HexCer 22:1;O

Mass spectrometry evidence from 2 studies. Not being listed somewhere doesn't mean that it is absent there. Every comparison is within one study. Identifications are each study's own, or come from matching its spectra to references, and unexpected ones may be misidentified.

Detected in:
  epididymal adipose tissue (Mus musculus): 1 study
  cerebral cortex (Mus musculus): 1 study
  skeletal muscle (Mus musculus): 1 study

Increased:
  cerebral cortex of male C57BL/6J mice | aged (112 weeks) vs young (8 weeks) | 3.8× (n=5)
  femoral muscle of male C57BL/6J mice | aged (112 weeks) vs young (8 weeks) | 14× (n=5)